# SYAC – Alanine--tRNA ligase, Salmo salar [B5X2C6]

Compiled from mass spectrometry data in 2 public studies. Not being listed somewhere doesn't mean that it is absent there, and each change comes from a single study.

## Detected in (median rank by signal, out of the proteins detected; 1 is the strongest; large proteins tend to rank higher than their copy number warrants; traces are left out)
medulla oblongata — #600 of 9100 (1 study)
pituitary gland — #610 of 9400 (1 study)
skin mucus — #190 of 860 (1 study)
telencephalon — #700 of 9700 (1 study)
optic tectum — #730 of 9400 (1 study)
cerebellum — #820 of 9300 (1 study)